GTF2H1 Ral transcription factor IIH subunit 1 in Gallus gallus

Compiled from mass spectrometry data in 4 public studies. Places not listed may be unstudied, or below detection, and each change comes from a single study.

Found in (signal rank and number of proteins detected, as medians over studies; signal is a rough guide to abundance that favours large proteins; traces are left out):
- bursa of Fabricius (Gallus gallus with Reticuloendotheliosis virus); rank 2300 of 5600 (1 study)
- DT40 cells; rank 3100 of 6100 (1 study)
- midbrain; rank 3200 of 5800 (1 study)

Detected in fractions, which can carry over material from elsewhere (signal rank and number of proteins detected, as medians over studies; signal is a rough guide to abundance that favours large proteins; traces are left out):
- DT40 cells, chromatin; rank 600 of 4200 (1 study)